# BT_3715 (NigD-like protein), Bacteroides thetaiotaomicron

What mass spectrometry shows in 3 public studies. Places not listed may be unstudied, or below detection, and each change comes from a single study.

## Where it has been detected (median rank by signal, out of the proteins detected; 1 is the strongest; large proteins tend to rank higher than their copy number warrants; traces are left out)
  cultured cells — #1600 of 2200 (1 study)

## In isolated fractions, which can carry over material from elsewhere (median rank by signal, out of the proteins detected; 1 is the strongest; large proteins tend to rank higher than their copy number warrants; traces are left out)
  cultured cells, outer membrane vesicles — #140 of 760 (1 study)
  cultured cells, membranes — #760 of 3200 (1 study)

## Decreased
  BT1221 (G6PDH) deletion vs wild type — whole cells of Bacteroides thetaiotaomicron VPI-5482 — quantified only in wild type (n=6)